Title: CORIN (Atrial natriuretic peptide-converting enzyme), Homo sapiens

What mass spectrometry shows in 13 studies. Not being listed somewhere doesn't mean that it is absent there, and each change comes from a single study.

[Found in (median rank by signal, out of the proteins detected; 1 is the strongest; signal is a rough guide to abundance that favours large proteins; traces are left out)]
- iPSC-derived cardioids  no. 1400 of 4600 (1 study)
- right atrial appendage  no. 2000 of 3900 (1 study)
- right atrium  no. 2900 of 5200 (2 studies, 2400 to 3400)
- cardiac organoids  no. 3000 of 5200 (2 studies, 2400 to 3600)
- left atrium  no. 3700 of 5300 (1 study)
- iPSC-derived cardiomyocytes  no. 4100 of 6000 (1 study)

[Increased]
- human ASC/TERT1 adipose-derived mesenchymal stem cells carrying a control shRNA vector | osteogenic induction for 14 days vs growth medium (day 0), control shRNA cells | 4.9x (n=3)
- human HFFF-TERT fibroblasts | MG132 (from 2 h after infection) vs no MG132, in vaccinia virus infection at 12 h | 1.3x (n=3)

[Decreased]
- NP-40-insoluble fraction of human IMR90 lung fibroblasts | replicative senescent vs proliferative, both ATP-supplemented | quantified only in Proliferative ATP (n=4)
- human IMR90 lung fibroblasts | replicative senescence vs proliferative | 1.5x (n=4)
- human IMR90 lung fibroblasts | replicative senescence vs proliferative, both treated with 8 uM Bortezomib for 4 h | 1.7x (n=4)
- early-stage non-small cell lung cancer tumours | large cell neuroendocrine carcinoma vs adenocarcinoma | 1.9x (n=10)
- human SK-N-BE2 neuroblastoma cells expressing Cas9 | MPP8 knockout vs non-targeting control | 1.7x (n=3)

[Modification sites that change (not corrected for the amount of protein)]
- K2 ubiquitylation (GlyGly on lysine) (Q9Y5Q5): left atrial appendage tissue of patients undergoing cardiac valve surgery | atrial fibrillation vs sinus rhythm | 1.6x higher (n=3)